BMP 40:7

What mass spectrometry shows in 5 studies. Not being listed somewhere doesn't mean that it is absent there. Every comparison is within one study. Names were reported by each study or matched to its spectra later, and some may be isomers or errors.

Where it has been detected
* liver (Homo sapiens)	1 study
* BT-549 cells (Homo sapiens)	1 study
* U2OS cells (Homo sapiens)	1 study
* cortical neurons (Mus musculus)	1 study
* lung airways (Mus musculus)	1 study

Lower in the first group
* cirrhosis vs normal liver [liver biopsies from human patients]: 1.6× (n=20)